# LOC107938475, Pyruvate dehydrogenase E1 component subunit beta in Gossypium hirsutum

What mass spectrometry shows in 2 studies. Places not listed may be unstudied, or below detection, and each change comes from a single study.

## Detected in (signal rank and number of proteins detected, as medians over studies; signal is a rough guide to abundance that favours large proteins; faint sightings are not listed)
pollen | rank 230 of 810 (1 study)
mature pollen | rank 680 of 4400 (1 study)
pollen, binucleate microspore stage | rank 1200 of 4500 (1 study)
pollen, uninucleate microspore stage | rank 1400 of 4400 (1 study)
anther | rank 1500 of 3100 (1 study)
pollen, tetrad stage | rank 1900 of 4400 (1 study)